## Macaca mulatta KIF21A – Kinesin-like protein KIF21A

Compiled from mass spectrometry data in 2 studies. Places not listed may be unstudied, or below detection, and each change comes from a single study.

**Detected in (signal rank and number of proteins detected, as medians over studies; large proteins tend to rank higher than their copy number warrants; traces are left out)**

- hypothalamus  rank 1000 of 6100 (1 study)
- superior temporal gyrus  rank 1200 of 6000 (1 study)
- supramarginal gyrus  rank 1200 of 6200 (1 study)
- frontal pole  rank 1500 of 6000 (1 study)
- hippocampus  rank 1500 of 5800 (1 study)
- dorsolateral prefrontal cortex  rank 720 of 1100 (1 study)
- entorhinal cortex  rank 840 of 1300 (1 study)
- pituitary gland  rank 4100 of 7200 (1 study)